# JADE1 – Protein Jade-1 in Homo sapiens

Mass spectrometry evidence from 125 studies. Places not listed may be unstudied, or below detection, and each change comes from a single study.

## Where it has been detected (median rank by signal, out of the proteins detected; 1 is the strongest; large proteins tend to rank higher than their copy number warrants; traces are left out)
D283 Med cells  no. 1600 of 9600 (1 study)
UM-UC-3 cells  no. 2300 of 5200 (1 study)
proximal tubular epithelial cells  no. 2700 of 6400 (1 study)
IMR-90 cells  no. 3000 of 7500 (1 study)
trophectoderm-like cells  no. 3600 of 8600 (1 study)
MOLT-4 cells  no. 2800 of 5000 (1 study)
HAP1 cells  no. 3400 of 7600 (3 studies, 2400 to 4600)
MelJuso cells  no. 2300 of 3400 (1 study)
glioma stem cells  no. 3700 of 8500 (2 studies, 2000 to 5400)
induced pluripotent stem cells  no. 3700 of 7900 (10 studies, middle half 3500 to 4200)
T-REx-293 cells  no. 4000 of 8900 (1 study)
T-ALL cells  no. 3600 of 7500 (1 study)
Jurkat cells  no. 3900 of 8400 (2 studies, 2300 to 5600)
KBM-7 cells  no. 3800 of 7500 (1 study)
Flp-In T-REx 293 cells  no. 4100 of 8300 (1 study)
cancer cell lines  no. 3900 of 7300 (1 study)
Merkel cell carcinoma xenograft tumor (Homo sapiens with Mus musculus)  no. 4800 of 11000 (1 study)
ovarian clear cell carcinoma cells  no. 3700 of 6100 (1 study)
HMC3 cells  no. 4300 of 8100 (2 studies, 4000 to 4600)
U2OS cells  no. 4200 of 7600 (5 studies, 2900 to 7000)
MM.1S cells  no. 4400 of 8300 (1 study)
iPSC-derived cardiomyocytes  no. 5200 of 11000 (1 study)
HEK293 cells  no. 4500 of 7900 (4 studies, 4100 to 4700)
SUM159PT cells  no. 4000 of 6400 (1 study)
embryonic stem cells  no. 4600 of 8000 (4 studies, 3300 to 4800)
K562 cells  no. 4700 of 8200 (3 studies, 1300 to 5100)
HCT116 cells  no. 4500 of 7700 (4 studies, 3400 to 5800)
HEK293T cells  no. 4700 of 8100 (7 studies, 2800 to 6700)
hESC-derived organoids  no. 4400 of 7200 (1 study)
SH-SY5Y cells  no. 4800 of 8400 (9 studies, middle half 2700 to 5600)
SEM cells  no. 4800 of 8100 (1 study)
CD4+ T cells  no. 4700 of 7700 (1 study)
1321N1 cells  no. 5600 of 11000 (1 study)
embryoid bodies  no. 4600 of 7200 (1 study)
OCI-Ly1 cells  no. 4900 of 7900 (1 study)
A549 cells  no. 4900 of 7900 (2 studies, 4200 to 5600)
PANC-1 cells  no. 5100 of 8600 (1 study)
HepG2 cells  no. 5000 of 8200 (2 studies, 4500 to 5500)
SK-MEL-2 cells  no. 4500 of 6600 (1 study)
foreskin fibroblasts  no. 5400 of 9000 (1 study)
OV231 cells  no. 4900 of 7200 (1 study)
HT-1080 cells  no. 5500 of 8500 (2 studies, 5200 to 5700)
PSN1 cells  no. 5600 of 8900 (1 study)
MAST109 cells  no. 5800 of 8700 (1 study)
Mast97 cells  no. 6000 of 8700 (1 study)
Huh7 cells  no. 7000 of 11000 (1 study)

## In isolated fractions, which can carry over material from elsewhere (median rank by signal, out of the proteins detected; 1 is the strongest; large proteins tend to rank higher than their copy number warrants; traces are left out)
U2OS cells, chromatin  no. 760 of 3100 (1 study)

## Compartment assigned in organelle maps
nucleus  U2OS cells, NCI-H1568 cells, NCI-H1975 cells, NCI-H2009 cells, Flp-In 293 cells, HEK293 cells
nucleus, including speckles  HCC827 cells, MCF7 cells, NCI-H322 cells, U251 cells

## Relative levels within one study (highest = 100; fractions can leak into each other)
autonomic ganglia cancer cell lines 100, bone cancer cell lines 46, endometrium cancer cell lines 40, lung cancer cell lines 33, down to pleura cancer cell lines 10
CAL-51 cells 100, MCF7 cells 53, HCC38 cells 52, MDA-MB-157 cells 51, down to T47D cells 42
embryonic stem cells 100, foreskin fibroblasts 58, embryoid bodies 54
induced pluripotent stem cells 100, iPSC-derived endothelial cells 5
fractions of neural stem cells: nucleus 100, whole 7, cytosol 5

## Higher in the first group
Torin plus CK2 inhibitor vs Torin alone [cultured human cells (FamC set)]: 1.3× (n=4)
Torin plus CK2 inhibitor vs Torin alone [cultured human cells (FamB set)]: 1.4× (n=4)
MG132 (from 2 h after infection) vs no MG132, in vaccinia virus infection at 12 h [human HFFF-TERT fibroblasts]: 2.1× (n=3)
iPSC 201B7 vs parental dermal fibroblasts [human induced pluripotent stem cells 201B7 vs human dermal fibroblasts HDF1388 in culture]: quantified only in iPSC (n=3)
large cell neuroendocrine carcinoma vs adenocarcinoma [early-stage non-small cell lung cancer tumours]: 1.6× (n=10)
12 h after enzymatic dissociation vs undissociated monolayer [human induced pluripotent stem cell-derived retinal pigment epithelium monolayers]: 1.4× (n=3)
VZV infection (30 h) vs uninfected [human SK-N-BE2 neuroblastoma cells]: 1.5× (n=4)
temozolomide for 6 days vs untreated [human U251 glioblastoma cells under continuous temozolomide treatment]: 1.8× (n=5)
TBXT-inhibiting DARPin D4 vs control DARPin E3_5, both with non-targeting sgRNA [human UM-Chor1 chordoma cells expressing Cas9]: 2.4× (n=3)

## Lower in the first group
6 Gy irradiation (48 h) vs untreated, in PBRM1 knockout cells [human 1BR3-hTERT immortalized fibroblasts]: 2.7× (n=2)
EBV infection (2 days) vs uninfected [primary B cells isolated from human peripheral blood and cultured]: 1.7× (n=3)
EBV infection (4 days) vs uninfected [primary B cells isolated from human peripheral blood and cultured]: 2× (n=3)
EBV infection (7 days) vs uninfected [primary B cells isolated from human peripheral blood and cultured]: 2.1× (n=3)
EBV infection (14 days) vs uninfected [primary B cells isolated from human peripheral blood and cultured]: 2.4× (n=3)
EBV infection (28 days) vs uninfected [primary B cells isolated from human peripheral blood and cultured]: 2.5× (n=3)
covalent PIN1 inhibitor CL41 vs DMSO [cultured human cells]: 1.6× (n=2)
covalent PIN1 inhibitor CL71 vs DMSO [cultured human cells]: 1.5× (n=2)
embryoid bodies vs iPSCs [embryoid bodies differentiated from human hi12 iPSCs vs human hi12 induced pluripotent stem cells]: 1.5× (n=3)
embryoid body differentiation vs undifferentiated stem cells [embryoid bodies differentiated from human HS980 embryonic stem cells vs human HS980 embryonic stem cells]: 1.9× (n=3)
doxycycline-induced EWSR1-FLI1 knockdown vs untreated [human EW-7 Ewing sarcoma cells with doxycycline-inducible EWSR1-FLI1 shRNA]: 1.7× (n=3)
5 µM FRB44 vs untreated [patient-derived GNS166 glioma stem cells cultured as adherent neural stem cell cultures]: 2.2× (n=4)
5 µM FRB56 vs untreated [patient-derived GNS166 glioma stem cells cultured as adherent neural stem cell cultures]: 2.4× (n=4)
DMAC1 knockout vs wild type [human HEK293T cells]: 1.6× (n=3)
venetoclax-azacitidine resistant subline vs parental [human HL-60 acute myeloid leukemia cells]: 1.7× (n=4)
PHD2 and GSTP1 double knockout vs control [human HT29 colorectal cancer cells]: 1.8× (n=3)
replicative senescent vs proliferative [NP-40-insoluble fraction of human IMR90 lung fibroblasts]: 2.7× (n=4)
replicative senescent vs proliferative, both ATP-supplemented [NP-40-insoluble fraction of human IMR90 lung fibroblasts]: 2.4× (n=4)
Inflachromene (5 days) vs untreated [proliferative early-passage human IMR90 lung fibroblasts]: quantified only in untreated (n=3)
DMAG-17 (3 days) vs untreated [proliferative early-passage human IMR90 lung fibroblasts]: 1.7× (n=3)
serum starvation (0.01% FBS, 1 day) vs complete medium [proliferative early-passage human IMR90 lung fibroblasts]: 2.5× (n=3)
replicative senescence vs proliferative [human IMR90 lung fibroblasts]: 1.5× (n=4)
replicative senescence vs proliferative, both treated with 8 uM Bortezomib for 4 h [human IMR90 lung fibroblasts]: 1.5× (n=4)
Ngn2-induced neurons (18 days) vs hiPSCs [human hiPSC-derived Ngn2-induced neurons vs human hiPSCs]: 3.9× (n=2)
day 1 vs day 0 of neuronal differentiation [H9 human embryonic stem cells differentiating into induced neurons by NGN2 induction]: 2.4× (n=2)
day 2 vs day 0 of neuronal differentiation [H9 human embryonic stem cells differentiating into induced neurons by NGN2 induction]: 3.7× (n=2)
day 4 vs day 0 of neuronal differentiation [H9 human embryonic stem cells differentiating into induced neurons by NGN2 induction]: 4.2× (n=2)
day 6 vs day 0 of neuronal differentiation [H9 human embryonic stem cells differentiating into induced neurons by NGN2 induction]: 4.2× (n=2); this study has 3 more such comparisons
day 7 of neuronal induction vs undifferentiated iPSCs [human iPSC-derived cells carrying doxycycline-inducible NGN2, cultured feeder-free]: quantified only in iPSC (n=3)
day 14 of neuronal induction vs undifferentiated iPSCs [human iPSC-derived cells carrying doxycycline-inducible NGN2, cultured feeder-free]: 5× (n=3)
iPSC-derived endothelial cells (day 21) vs undifferentiated iPSCs [human iPSC-derived endothelial cells vs human induced pluripotent stem cells]: 17× (n=3)
day 17 of differentiation vs day 0 [human induced pluripotent stem cells differentiated into keratinocytes in culture]: 6.3× (n=5)
day 3 of neuronal differentiation vs undifferentiated iPSCs [human KOLF2.1J iPSCs differentiated into neurons in culture]: 2.2× (n=5)
day 7 of neuronal differentiation vs undifferentiated iPSCs [human KOLF2.1J iPSCs differentiated into neurons in culture]: 4.2× (n=5)
day 10 of neuronal differentiation vs undifferentiated iPSCs [human KOLF2.1J iPSCs differentiated into neurons in culture]: 11× (n=5)
day 14 of neuronal differentiation vs undifferentiated iPSCs [human KOLF2.1J iPSCs differentiated into neurons in culture]: 9.5× (n=5); this study has 2 more such comparisons
day 1 vs day 0 of doxycycline-induced NGN3 differentiation [human NGN3-inducible iPSC-derived neurons (NGN3m line) differentiated in culture]: quantified only in Day 0 (n=3)
day 5 vs day 0 of doxycycline-induced NGN3 differentiation [human NGN3-inducible iPSC-derived neurons (NGN3m line) differentiated in culture]: quantified only in Day 0 (n=3)
day 4 of differentiation vs day 0 iPSCs [human Ff-I01 iPSCs differentiated into hepatocyte-like cells in 2D culture]: 1.7× (n=2)
day 7 of differentiation vs day 0 iPSCs [human Ff-I01 iPSCs differentiated into hepatocyte-like cells in 2D culture]: 1.8× (n=3)
day 9 of differentiation vs day 0 iPSCs [human Ff-I01 iPSCs differentiated into hepatocyte-like cells in 2D culture]: 1.6× (n=3)
day 11 of differentiation vs day 0 iPSCs [human Ff-I01 iPSCs differentiated into hepatocyte-like cells in 2D culture]: 1.6× (n=3); this study has 3 more such comparisons
IFN-γ (48 h) vs no IFN-γ, both with PTP4A1 siRNA [human NCI-H1944 lung adenocarcinoma cells]: 1.4× (n=3)
RMC-7977 (168 h) vs DMSO [human PANC-1 pancreatic cancer cells]: 2× (n=3)
5 uM brequinar (7 days) vs DMSO [human PaTu-8902 pancreatic cancer cells]: 1.4× (n=3)
CTCF degradation by IAA (48 h) vs untreated [human SEM B-cell acute lymphoblastic leukemia cells carrying an auxin-inducible degron on CTCF]: 1.3× (n=3)
FT671 vs DMSO, undifferentiated [human SH-SY5Y neuroblastoma cells]: 3× (n=3)
retinoic acid then retinoic acid plus TPA in 10% FBS for 6 days vs undifferentiated [human SH-SY5Y neuroblastoma cells]: 2.7× (n=3)
retinoic acid then retinoic acid plus TPA in 3% FBS for 6 days vs undifferentiated [human SH-SY5Y neuroblastoma cells]: 1.6× (n=3)
differentiation for 10 days vs undifferentiated, wild type [human SH-SY5Y neuroblastoma cells]: 3.5× (n=3)
2% DMSO vs N2B27 medium without DMSO [human naive pluripotent stem cells differentiated in 2D culture toward trophectoderm]: 2.5×

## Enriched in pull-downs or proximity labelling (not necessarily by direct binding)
HA-SARS-CoV NSP6 pull-down vs control pull-down [anti-HA pull-downs from human A549 cells expressing HA-tagged viral proteins]: quantified only in SARS NSP6 (n=4)
mutant GFP-ELOF1 pull-down vs GFP alone, after UV [GFP pull-downs from chromatin-enriched fractions of human cells]: quantified only in ELOF1 mutant UV (n=4)
VPS72 antibody IP vs GFP antibody IP [native mononucleosome chromatin immunoprecipitates from human HEK293T cells]: quantified only in VPS72 IP (n=2)

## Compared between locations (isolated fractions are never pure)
fibroblasts vs iPSCs [Homo sapiens]: 4.1× lower (n=3)
foreskin fibroblasts vs HS980 embryonic stem cells [Homo sapiens]: 1.7× lower (n=3)
nucleus vs whole cell input [human neural stem cells]: 13× higher (n=4)
nucleus vs cytosol [human neural stem cells]: 19× higher (n=4)

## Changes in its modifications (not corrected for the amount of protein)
S603 phosphorylation (Q6IE81): 30 min anti-IgM stimulation vs unstimulated, both with DMSO solvent [human BL-2 Burkitt lymphoma cells]: 1.3× lower (n=2)
S603 phosphorylation (Q6IE81): orthochromatic stage vs polychromatophilic stage [FACS-sorted erythroid cells from in vitro differentiation of human CD34+ hematopoietic stem and progenitor cells]: 4.2× lower (n=4)
S603 phosphorylation (Q6IE81): MRTX1257 (24 h) vs DMSO [human NCI-H358 lung cancer cells]: 1.5× lower (n=4)
S603 phosphorylation (Q6IE81): activation for 6 h vs unstimulated [human Jurkat T cells]: 1.9× higher (n=3)
S603 phosphorylation (Q6IE81): MRTX1257 (24 h) vs DMSO [human MIA PaCa-2 pancreatic cancer cells]: 1.7× lower (n=4)
S603 phosphorylation (Q6IE81): vvDD-IL2 vaccinia virus infection vs mock [human PANC-1 pancreatic carcinoma cells]: 1.3× lower (n=4)
S603 phosphorylation (Q6IE81): 10 µM L41 (72 h) vs untreated [human U251 glioblastoma cells]: 1.8× lower (n=4)
S703 phosphorylation (Q6IE81): MRTX1257 (24 h) vs DMSO [human MIA PaCa-2 pancreatic cancer cells]: 1.6× lower (n=4)
S703 phosphorylation (Q6IE81): DYRK1A(WT)-SFB overexpression vs parental [human RPE-1 retinal pigment epithelial cells]: 1.9× lower (n=4)
S703 phosphorylation (Q6IE81): kinase-dead DYRK1A(K188R)-SFB vs wild-type DYRK1A-SFB overexpression [human RPE-1 retinal pigment epithelial cells]: 1.6× higher (n=4)
S703 phosphorylation (Q6IE81): 8 days vs 0 min of differentiation [human pluripotent stem cells differentiating into cerebral organoids]: 1.4× lower (n=4)
S743 phosphorylation (Q6IE81): 10% serum (10 min) vs untreated [human cardiac myocytes (HCM) in culture]: 2.2× higher (n=4)
S743 phosphorylation (Q6IE81): orthochromatic stage vs polychromatophilic stage [FACS-sorted erythroid cells from in vitro differentiation of human CD34+ hematopoietic stem and progenitor cells]: 2.8× lower (n=4)
S743 phosphorylation (Q6IE81): 10% serum (10 min) vs untreated [human ML-1 cells]: 1.5× higher (n=4)
S743 phosphorylation (Q6IE81): cisplatin for 24 h vs untreated, V5 control cells [human OVCAR5 ovarian cancer cells]: 2.5× lower (n=4)
S743 phosphorylation (Q6IE81): cisplatin for 24 h vs untreated, V5-CT45 cells [human OVCAR5 ovarian cancer cells]: 3.4× lower (n=4)
S743 phosphorylation (Q6IE81): DYRK1A(WT)-SFB overexpression vs parental [human RPE-1 retinal pigment epithelial cells]: 3.4× lower (n=4)
S743 phosphorylation (Q6IE81): kinase-dead DYRK1A(K188R)-SFB vs wild-type DYRK1A-SFB overexpression [human RPE-1 retinal pigment epithelial cells]: 3.4× higher (n=4)
S743 phosphorylation (Q6IE81): SCF (8 min) vs untreated [human skin-derived mast cells cultured from skin]: 2× higher (n=3)
S743 phosphorylation (Q6IE81): SCF (8 min) vs untreated [human skin-derived mast cells cultured from foreskin tissue]: 2× higher (n=3)
S743 phosphorylation (Q6IE81): 8 days vs 0 min of differentiation [human pluripotent stem cells differentiating into cerebral organoids]: 1.4× lower (n=4)
S743 phosphorylation (Q6IE81): LB-100 (4 µM, 12 h) vs untreated [human SW-480 colorectal adenocarcinoma cells]: 1.9× lower (n=4)
S89 phosphorylation (Q6IE81): 10% serum (10 min) vs untreated [human BT-474 cells]: 31× lower (n=4)
S89 phosphorylation (Q6IE81): 10% serum (10 min) vs untreated [human DLD-1 cells]: 4.1× lower (n=4)
S89 phosphorylation (Q6IE81): activation for 6 h vs unstimulated [human Jurkat T cells]: 2.4× higher (n=3)
S89 phosphorylation (Q6IE81): activation for 18 h vs unstimulated [human Jurkat T cells]: 3.1× higher (n=3)
S89 phosphorylation (Q6IE81): USP7 inhibitor (2 h) vs untreated [human retinal pigment epithelial cells]: 1.7× lower (n=3)
S89 phosphorylation (Q6IE81): DYRK1B-SFB overexpression (doxycycline, 36 h) vs DYRK1B control line [human RPE1 epithelial cells]: 1.4× lower (n=2)
S89 phosphorylation (Q6IE81): DYRK1A(WT)-SFB overexpression vs parental [human RPE-1 retinal pigment epithelial cells]: 1.6× lower (n=4)
S89 phosphorylation (Q6IE81): kinase-dead DYRK1A(K188R)-SFB vs wild-type DYRK1A-SFB overexpression [human RPE-1 retinal pigment epithelial cells]: 1.5× higher (n=4)
T740 phosphorylation (Q6IE81): 8 days vs 0 min of differentiation [human pluripotent stem cells differentiating into cerebral organoids]: 1.5× lower (n=4)
T92 phosphorylation (Q6IE81): 10% serum (10 min) vs untreated [human DLD-1 cells]: 270× higher (n=4)